## HP1BP3 – Heterochromatin protein 1-binding protein 3 in Felis catus

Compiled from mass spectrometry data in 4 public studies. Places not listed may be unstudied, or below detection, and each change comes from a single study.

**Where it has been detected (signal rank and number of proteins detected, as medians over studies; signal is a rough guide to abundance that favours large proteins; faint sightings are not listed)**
- renal medulla	rank 600 of 2400 (1 study)
- connective tissue	rank 830 of 1800 (1 study)
- renal cortex	rank 1000 of 2600 (1 study)
- blood serum	rank 840 of 1600 (1 study)
- oocytes	rank 1400 of 3200 (1 study)